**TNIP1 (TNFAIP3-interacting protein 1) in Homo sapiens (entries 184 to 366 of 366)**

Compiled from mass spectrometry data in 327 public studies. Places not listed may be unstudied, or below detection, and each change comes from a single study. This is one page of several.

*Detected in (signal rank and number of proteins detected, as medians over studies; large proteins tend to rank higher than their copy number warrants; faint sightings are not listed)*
- induced pluripotent stem cells: no. 5100 of 8000 (3 studies, 4600 to 6500)
- WM239A cells: no. 4900 of 7100 (1 study)
- KCNR cells: no. 5400 of 8700 (1 study)
- HFFF-TERT fibroblasts (Homo sapiens with Human betaherpesvirus 5): no. 5100 of 7800 (1 study)
- SK-MEL-2 cells: no. 5200 of 8000 (1 study)
- SW480 cells: no. 5400 of 8500 (3 studies, 4200 to 6200)
- NALM-6 cells: no. 5300 of 8100 (1 study)
- SaOS-2 cells: no. 4900 of 7000 (1 study)
- HUVEC: no. 5500 of 8900 (2 studies, 5400 to 5600)
- pancreatic tumor: no. 5300 of 8200 (2 studies)
- HaCaT cells: no. 5500 of 9000 (2 studies, 5300 to 5800)
- hESC-derived organoids: no. 5000 of 7200 (1 study)
- cancer cell lines: no. 5000 of 7300 (1 study)
- KBM-7 cells: no. 5200 of 7500 (1 study)
- lentoid bodies: no. 5600 of 8700 (1 study)
- SW620 cells: no. 5400 of 7900 (1 study)
- NCI-H2030 cells: no. 5400 of 7900 (1 study)
- NCI-H1975 cells: no. 5400 of 7900 (1 study)
- lung: no. 5700 of 8800 (3 studies, 3200 to 6000)
- HepG2 cells: no. 5700 of 8400 (2 studies, 5100 to 6300)
- ARPE-19 cells: no. 5700 of 8300 (1 study)
- prostate cancer cells: no. 6100 of 9600 (1 study)
- OPM-2 cells: no. 5700 of 8100 (1 study)
- T-REx-293 cells: no. 6000 of 8900 (1 study)
- HEK293 Flp-In cells: no. 5900 of 8400 (1 study)
- embryonic stem cells: no. 6300 of 9300 (2 studies, 5800 to 6700)

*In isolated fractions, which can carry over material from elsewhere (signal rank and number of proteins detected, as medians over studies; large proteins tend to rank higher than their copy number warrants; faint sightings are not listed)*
- PC-3 cells, extracellular vesicles: no. 100 of 670 (1 study)
- BxPC-3 cells, extracellular vesicles (Homo sapiens with Rattus norvegicus): no. 180 of 960 (1 study)
- BxPC-3 cells, extracellular vesicles: no. 150 of 650 (1 study)
- K562 cells, lysosomal insoluble fraction: no. 450 of 3600 (1 study)
- HEK293T cells, extracellular vesicles: no. 540 of 2500 (1 study)
- myoblasts, membranes: no. 590 of 3000 (1 study)

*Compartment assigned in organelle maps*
- cytosol: NCI-H2009 cells, HEK293 cells, SGBS adipocytes
- cytosol, including cytoskeleton: HCC827 cells, MCF7 cells
- nucleus: CFBE41o- cells

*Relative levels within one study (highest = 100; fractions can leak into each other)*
- pleura cancer cell lines 100, haematopoietic and lymphoid cancer cell lines 93, kidney cancer cell lines 63, pancreas cancer cell lines 61, down to biliary tract cancer cell lines 23
- BT-549 cells 100, HCC1937 cells 34, LCC2 cells 31, HCC1187 cells 30, down to HCC70 cells 21
- SUM149PT cells 100, BT-20 cells 37, MDA-MB-157 cells 28, T47D cells 27, down to CAL-51 cells 21
- foreskin fibroblasts 100, embryoid bodies 49, induced pluripotent stem cells 48
- HT-29 cells 100, RKO cells 95, induced pluripotent stem cells 45
- COG-LL-356h cells 100, CCRF-SB cells 81, TALL-104 cells 65, KOPN-8 cells 55, down to P12-ICHIKAWA cells 14
- COR-L24 cells 100, SU.86.86 cells 76, TT cells 21, KYSE-270 cells 1
- LPS141 cells 100, A431 cells 61, SK-MEL-147 cells 56, SK-MEL-2 cells 54, down to K562 cells 28
- fractions of MDA-MB-231 cells: small extracellular vesicles 100, blebbisomes 79, motile vesicles 52, large extracellular vesicles 32

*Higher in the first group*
- nsp15 K290A EndoU mutant vs wild-type SARS-CoV-2 (72 h) [human stem cell-derived lung alveolar type II epithelial cells]: 2.3× (n=3)
- EBV infection (2 days) vs uninfected [primary B cells isolated from human peripheral blood and cultured]: 1.4× (n=3)
- EBV infection (4 days) vs uninfected [primary B cells isolated from human peripheral blood and cultured]: 1.4× (n=3)
- EBV infection (7 days) vs uninfected [primary B cells isolated from human peripheral blood and cultured]: 1.3× (n=3)
- EBV infection (14 days) vs uninfected [primary B cells isolated from human peripheral blood and cultured]: 1.3× (n=3)
- EBV infection (28 days) vs uninfected [primary B cells isolated from human peripheral blood and cultured]: 1.4× (n=3)
- SARS-CoV-2 infection vs mock, both vehicle-treated [primary normal human bronchial epithelial cells (NHBE) grown in culture]: 1.6× (n=6)
- TNFa-mix vs untreated [human Caco-2 cells]: 8.1× (n=6)
- STBD1 siRNA knockdown vs control siRNA [human clear cell renal cell carcinoma (ccRCC) cell line cells]: 1.6× (n=3)
- 1% O2 vs 20% O2 for 7 days [primary human coronary artery endothelial cells cultured for 7 days]: quantified only in 1% O2 (n=5)
- Torin vs DMSO [cultured human cells (FamC set)]: 1.3× (n=4)
- Torin plus ATR inhibitor vs Torin alone [cultured human cells (FamC set)]: 1.6× (n=4)
- Torin plus ATR inhibitor vs Torin alone [cultured human cells (FamB set)]: 1.5× (n=4)
- STM METTL3 inhibitor vs DMSO [cultured human cells]: 1.3× (n=4)
- Sendai virus infection vs uninfected [subcellular fractions of human fibroblast cells]: 2.1× (n=3)
- Sendai virus (8 h) vs uninfected [human fibroblast cells]: 1.6× (n=2)
- HSV-1 infection 36 h vs 0 h [human gingival fibroblasts cultured in vitro]: 1.5× (n=3)
- HSV-1 infection 48 h vs 0 h [human gingival fibroblasts cultured in vitro]: 1.8× (n=3)
- HSV-1 infection 72 h vs 0 h [human gingival fibroblasts cultured in vitro]: 1.6× (n=3)
- DFX (iron chelator) treatment vs untreated [human HepG2 cells]: 1.5× (n=3)
- 25 µM mitragynine (24 h) vs DMSO vehicle [human HT-29 colorectal adenocarcinoma cells]: quantified only in 25 µM mitragynine (n=5)
- 50 µM mitragynine (24 h) vs DMSO vehicle [human HT-29 colorectal adenocarcinoma cells]: quantified only in 50 µM mitragynine (n=5)
- 10 mM FAC vs untreated [human Huh7 hepatoma cells]: 2× (n=4)
- 10 mM FAC with copper vs untreated [human Huh7 hepatoma cells]: 2.2× (n=4)
- day 1 vs day 0 of neuronal differentiation [H9 human embryonic stem cells differentiating into induced neurons by NGN2 induction]: 1.5× (n=2)
- day 2 vs day 0 of neuronal differentiation [H9 human embryonic stem cells differentiating into induced neurons by NGN2 induction]: 1.8× (n=2)
- day 4 vs day 0 of neuronal differentiation [H9 human embryonic stem cells differentiating into induced neurons by NGN2 induction]: 2.1× (n=2)
- day 6 vs day 0 of neuronal differentiation [H9 human embryonic stem cells differentiating into induced neurons by NGN2 induction]: 1.7× (n=2); this study has 2 more such comparisons
- day 7 of neuronal differentiation vs undifferentiated iPSCs [human KOLF2.1J iPSCs differentiated into neurons in culture]: 1.5× (n=5)
- erdafitinib-resistant vs parental [human JMSU1 bladder cancer cells]: 1.7× (n=3)
- chronic BRAF-inhibitor resistant vs parental, both DMSO-treated [human K029A melanoma cells]: 3.8× (n=3)
- MYLIP knockdown vs non-targeting control [lysosomes isolated by Lyso-IP from human K562 CRISPRi cells (total lysosomal extract)]: 1.5× (n=3)
- ATP6V1E1 knockdown vs non-targeting control [lysosomes isolated by Lyso-IP from human K562 CRISPRi cells (total lysosomal extract)]: 8.8× (n=3)
- TNF (24 h) vs untreated [cultured human lung microvascular endothelial cells]: 2.4× (n=3)
- TGF-β1 (10 days) vs untreated [human MCF10A cells]: 1.5× (n=2)
- palbociclib (7 days) vs DMSO, in serum-containing medium [human MDA-MB-231 breast cancer cells]: 2.4× (n=2)
- palbociclib (7 days) vs DMSO, serum-free medium for the last 24 h [human MDA-MB-231 breast cancer cells]: 1.3× (n=3)
- crenolanib plus HPI-1 combination vs DMSO control [human MOLM-14 acute myeloid leukemia cells]: 1.4× (n=3)
- IGF1 supplementation vs none, day 8 of differentiation [primary human myotubes differentiated in culture from skeletal muscle myoblasts in serum-free medium]: 2.5× (n=4)
- EZH2 inhibitor vs DMSO [human OCI-Ly18 diffuse large B cell lymphoma cells]: 1.6× (n=4)
- EZH2 inhibitor vs DMSO [human OCI-Ly7 diffuse large B cell lymphoma cells]: 1.6× (n=4)
- ATG9A knockout vs sgGAL4 control [human OVCAR-8 ovarian cancer cells]: 7.5× (n=3)
- 500 nM brequinar (7 days) vs DMSO [human PaTu-8902 pancreatic cancer cells]: 1.4× (n=3)
- IL-1β priming vs unprimed [conditioned medium of placenta-derived mesenchymal stromal cells from human donors]: 3.1× (n=3)
- chloroquine vs untreated [small extracellular vesicles from human triple-negative breast cancer cells]: 2.2× (n=3)

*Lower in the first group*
- 22Rv1 prostate cancer cells vs benign RWPE-1 cells, both in MEM [human 22Rv1 prostate cancer cells vs human RWPE-1 benign prostate epithelial cells]: 1.8× (n=3)
- thalidomide-degrader-resistant vs parental [human A1847 ovarian cancer cells]: 3.7× (n=4)
- triple-negative breast tumor vs matched adjacent non-tumor tissue [surgically resected breast tissue from patients with triple-negative breast cancer]: 1.9× (n=9)
- BT-549 triple-negative breast cancer cells vs non-tumorigenic MCF-10A cells [human BT-549 breast cancer cells vs human MCF-10A breast epithelial cells]: 1.6× (n=9)
- IMT1 (48 h) vs untreated [cultured human cancer cells]: 1.4× (n=5)
- IMT1 (96 h) vs untreated [cultured human cancer cells]: 1.5× (n=5)
- covalent PIN1 inhibitor CL41 vs DMSO [cultured human cells]: 1.4× (n=2)
- invasive carcinoma vs FOXJ1-negative epithelium [laser-microdissected epithelial cells from human fallopian tube lesions and high-grade serous carcinoma]: 1.7× (n=6)
- Sendai virus (4 h) vs uninfected [human fibroblast cells]: 1.3× (n=2)
- MG132 vs DMSO in complete medium [human HEK293T cells]: 1.6× (n=4)
- MG132 vs DMSO in cysteine-free medium [human HEK293T cells]: 1.6× (n=4)
- vaccinia virus 8 h vs 18 h mock [human HFFF-TERT fibroblasts]: 1.4× (n=3)
- vaccinia virus 18 h vs 18 h mock [human HFFF-TERT fibroblasts]: 1.5× (n=3)
- serum starvation (0.01% FBS, 1 day) vs complete medium [proliferative early-passage human IMR90 lung fibroblasts]: 1.6× (n=3)
- day 10 of neuronal differentiation vs undifferentiated iPSCs [human KOLF2.1J iPSCs differentiated into neurons in culture]: quantified only in day 0 (n=5)
- day 14 of neuronal differentiation vs undifferentiated iPSCs [human KOLF2.1J iPSCs differentiated into neurons in culture]: 2.5× (n=5)
- day 21 of neuronal differentiation vs undifferentiated iPSCs [human KOLF2.1J iPSCs differentiated into neurons in culture]: 3.3× (n=5)
- day 5 vs day 3 of doxycycline-induced NGN3 differentiation [human NGN3-inducible iPSC-derived neurons (NGN3m line) differentiated in culture]: quantified only in Day 3 (n=3)
- 10 nM R1881 vs ethanol vehicle [human LNCaP cells grown in charcoal-stripped serum medium]: 2.1× (n=3)
- stimulation (anti-CD3/CD28, IL-12, IL-18, 18 h) vs IL-2 only [IL-2 expanded human MAIT cells isolated from blood and cultured]: 2.2× (n=4)
- co-culture with neural progenitor cells vs spheroids alone [human MCF-7 breast cancer cells FACS-sorted from 3D spheroids]: 1.9× (n=4)
- long-term estrogen-deprived (LTED) vs parental, both serum-starved and unstimulated [human MCF7 breast cancer cells]: 1.8× (n=3)
- long-term estrogen deprivation vs parental regular medium [human MCF7 breast cancer cells]: 1.8× (n=3)
- actinomycin D (18 h) vs untreated [human MDA-MB-231 breast cancer cells]: 2× (n=5)
- doxycycline-induced CDS2 knockout vs DMSO vehicle [human OMM2.5 uveal melanoma cells expressing Cas9 with a doxycycline-inducible CDS2 sgRNA]: 1.6× (n=3)
- compound T (48 h) vs DMSO [human PC3 cells]: 2× (n=3)
- diclofenac (6 h) vs untreated [primary human hepatocytes in culture]: 1.8× (n=3)
- interleukin-6 plus diclofenac vs interleukin-6 alone (6 h) [primary human hepatocytes in culture]: 1.8× (n=3)
- day 3 vs day 0 of neuronal induction, 2D culture [human ReNcell neural stem cells differentiated into neurons]: 1.6× (n=2)
- day 8 vs day 0 of neuronal induction, 2D culture [human ReNcell neural stem cells differentiated into neurons]: 1.8× (n=2)
- day 18 vs day 0 of neuronal induction, 2D culture [human ReNcell neural stem cells differentiated into neurons]: 1.9× (n=2)
- day 18 vs day 0 of neuronal induction, 3D culture [human ReNcell neural stem cells differentiated into neurons]: 1.6× (n=2)
- EPEC-1 TirAA infection (2 h) vs uninfected [human SNU-C5 colorectal cancer cells]: 1.4× (n=2)
- MZ1-resistant vs parental [human SUM159 breast cancer cells]: 2.1× (n=4)
- acidic pH 6.4 vs pH 7.4, both in hypoxia [human SW1222 colorectal cancer cells]: 1.8× (n=3)
- Semliki Forest virus infection vs mock [human THP-1 cells]: 1.7× (n=4)
- MVA infection (4 h) vs mock-infected (4 h) [PMA-differentiated human THP-1 macrophages]: 2× (n=2)
- MVA infection (12 h) vs mock-infected (12 h) [PMA-differentiated human THP-1 macrophages]: 2.6× (n=2)
- MVA infection with cytosine arabinoside (12 h) vs mock-infected (12 h) [PMA-differentiated human THP-1 macrophages]: 2.6× (n=2)
- aging vs control [human WI-38 fibroblast cells]: 2×

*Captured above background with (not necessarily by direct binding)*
- p62 pull-down vs IgG control, untreated cells [anti-p62 immunoprecipitates from human A549 cells vs IgG control immunoprecipitates from human A549 cells]: 5.5× (n=4)
- TCL1A antibody pull-down vs IgG isotype control [immunoprecipitates from human chronic lymphocytic leukemia cells vs immunoprecipitates from human B-cell lysates]: quantified only in CLL TCL1A IP (n=3)
- RHBDL4 Dap trap vs catalytically dead Ala RHBDL4 [RHBDL4 substrate-trap pull-downs from human cells]: quantified only in Dap trap (n=3)
- APEX2-HspB2 with equimolar HspB3 vs APEX2-NLS control [streptavidin pull-downs of biotinylated proteins from human HEK293T cells]: 2.8× (n=2)
- TRMT112-BirA* pull-down vs BirA* alone [BioID streptavidin pull-downs from human HEK293T cells]: 2.6× (n=5)
- TRMT112-BirA* pull-down vs eGFP-BirA* [BioID streptavidin pull-downs from human HEK293T cells]: 2.5× (n=5)
- TurboID::SQSTM1 pull-down vs TurboID alone [streptavidin pull-downs of biotinylated proteins from human HEK-293T cells transduced with lentiviral constructs]: 6.8× (n=4)
- biotinylated TNF pulldown vs unlabeled TNF control [TNF receptor complexes pulled down with TNF from human melanoma cells]: 32× (n=3)
- APEX2-LC3B pull-down vs APEX2 alone [streptavidin pull-downs from VPS37A knockout human U-2 OS cells expressing FLAG-APEX2, starved for 90 min]: 10× (n=3)

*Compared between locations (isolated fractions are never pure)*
- nucleus vs cytosol, resting cells [Homo sapiens CD4+ T cells]: 3.4× lower (n=3)
- membrane/organelle fraction vs cytosol, resting cells [Homo sapiens CD4+ T cells]: 2.4× lower (n=3)
- fibroblasts vs iPSCs [Homo sapiens]: 2× higher (n=3)
- HepG2 cells vs PH5CH hepatocytes [Homo sapiens]: 7.1× lower (n=3)
- HLE cells vs PH5CH hepatocytes [Homo sapiens]: 2.3× lower (n=3)
- HT-29 cells vs iPSCs [Homo sapiens]: 2.2× higher (n=3)
- 100,000 g pellet vs 10,000 g pellet [extracellular vesicles from conditioned medium of human Jurkat cells]: 5.6× higher (n=3)
- MoVes vs small EVs [extracellular vesicles from human MDA-MB-231 breast cancer cells]: 1.8× lower (n=3)
- RKO cells vs iPSCs [Homo sapiens]: 2.1× higher (n=3)

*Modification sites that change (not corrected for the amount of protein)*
- K289 ubiquitylation (GlyGly on lysine) (Q15025): atrial fibrillation vs sinus rhythm [left atrial appendage tissue of patients undergoing cardiac valve surgery]: 2.3× lower (n=3)
- K371 GlyGly(K) remnant of ubiquitin and ISG15 conjugation (Q15025): ISG15 knockdown vs control [lipid droplets isolated from oleic acid-treated, Mycobacterium tuberculosis-infected human THP-1 macrophages]: 1.9× higher (n=3)
- K389 ubiquitination (GlyGly-Lys) (Q15025): SARS-CoV-2 infection (24 h) vs mock [human A549-ACE2 cells]: quantified only in SARS-CoV-2 24 h (n=4)
- K389 ubiquitination (GlyGly on lysine) (Q15025): treated vs untreated [human cultured cells used for NOD2 signaling experiments, enriched for ubiquitin remnant peptides]: 2.8× higher (n=4)
- S22 phosphorylation (Q15025): kinase-dead DYRK1A(K188R)-SFB vs wild-type DYRK1A-SFB overexpression [human RPE-1 retinal pigment epithelial cells]: 2.3× lower (n=4)
- S266 phosphorylation (Q15025): activation for 6 h vs unstimulated [human Jurkat T cells]: 2.2× lower (n=3)
- S266 phosphorylation (Q15025): okadaic acid vs untreated [human retinal pigment epithelial cells]: 1.4× lower (n=3)
- S266 phosphorylation (Q15025): 4 days vs 0 min of differentiation [human pluripotent stem cells differentiating into cerebral organoids]: 1.3× higher (n=4)
- S266 phosphorylation (Q15025): 8 days vs 0 min of differentiation [human pluripotent stem cells differentiating into cerebral organoids]: 1.5× higher (n=4)
- S266 phosphorylation (Q15025): MRTX1257 (72 h) vs DMSO [human SW837 colorectal cancer cells]: 1.4× higher (n=4)
- S284 phosphorylation (Q15025): 10% serum (10 min) vs untreated [human HepG2 cells]: 77× lower (n=4)
- S403 phosphorylation (Q15025): DYRK1A(WT)-SFB overexpression vs parental [human RPE-1 retinal pigment epithelial cells]: 1.5× lower (n=4)
- S403 phosphorylation (Q15025): kinase-dead DYRK1A(K188R)-SFB vs wild-type DYRK1A-SFB overexpression [human RPE-1 retinal pigment epithelial cells]: 1.5× higher (n=4)
- S435 phosphorylation (Q15025): 10% serum (10 min) vs untreated [human DLD-1 cells]: 6.8× lower (n=4)
- S442 phosphorylation (Q15025): 10% serum (10 min) vs untreated [human ML-1 cells]: 44× lower (n=4)
- S442 phosphorylation (Q15025): vvDD-IL2 vaccinia virus infection vs mock [human PANC-1 pancreatic carcinoma cells]: 1.3× lower (n=4)
- S612 phosphorylation (Q15025): 30 min anti-IgM stimulation vs unstimulated, both with DMSO solvent [human BL-2 Burkitt lymphoma cells]: 1.4× lower (n=2)
- S627 phosphorylation (Q15025): SARS-CoV-2 infection (24 h) vs mock [human A549-ACE2 cells]: 3× higher (n=3)
- S627 phosphorylation (Q15025): 30 min anti-IgM stimulation vs unstimulated, both with DMSO solvent [human BL-2 Burkitt lymphoma cells]: 2.1× higher (n=2)
- S627 phosphorylation (Q15025): 10% serum (10 min) vs untreated [human BT-474 cells]: 2.4× higher (n=4)
- S627 phosphorylation (Q15025): 10% serum (10 min) vs untreated [human ML-1 cells]: 1.6× higher (n=4)
- S77 phosphorylation (Q15025): 30 min anti-IgM stimulation vs unstimulated, both with DMSO solvent [human BL-2 Burkitt lymphoma cells]: 2.3× higher (n=2)
- S77 phosphorylation (Q15025): 10% serum (10 min) vs untreated [human MIA PaCa-2 cells]: 94× lower (n=4)
- S77 phosphorylation (Q15025): SCF (8 min) vs untreated [human skin-derived mast cells cultured from skin]: 7.3× higher (n=3)
- S77 phosphorylation (Q15025): SCF (30 min) vs untreated [human skin-derived mast cells cultured from skin]: 10× higher (n=3)
- S77 phosphorylation (Q15025): SCF (8 min) vs untreated [human skin-derived mast cells cultured from foreskin tissue]: 7.3× higher (n=3)
- S77 phosphorylation (Q15025): SCF (30 min) vs untreated [human skin-derived mast cells cultured from foreskin tissue]: 10× higher (n=3)
- S77 phosphorylation (Q15025): trametinib (1 µM, 2 h) vs DMSO [human WM239a melanoma cells stably expressing BRAF V600E]: 7.6× lower (n=4)
- S77 phosphorylation (Q15025): 100 nM trametinib (2 h) vs DMSO [human WM239a melanoma cells stably transfected with empty vector]: 7.7× lower (n=4)
- S77 and/or S82 phosphorylation (Q15025): PPP1R9B knockout vs parental cells [human MDA-MB-231 breast cancer cells]: 6.1× lower (n=3)
- S79 phosphorylation (Q15025): 10% serum (10 min) vs untreated [human HepG2 cells]: 33× lower (n=4)
- S99 phosphorylation (Q15025): 10% serum (10 min) vs untreated [human cardiac myocytes (HCM) in culture]: 1.6× higher (n=4)
- T406 phosphorylation (Q15025): DYRK1B-SFB overexpression (doxycycline, 36 h) vs DYRK1B control line [human RPE1 epithelial cells]: 1.5× lower (n=2)
- T431 phosphorylation (Q15025): 10% serum (10 min) vs untreated [human MIA PaCa-2 cells]: 300× lower (n=4)
- T619 phosphorylation (Q15025): 10% serum (10 min) vs untreated [human cardiac myocytes (HCM) in culture]: 6.1× higher (n=4)
- T623 phosphorylation (Q15025): 10% serum (10 min) vs untreated [human cardiac myocytes (HCM) in culture]: 4.3× higher (n=4)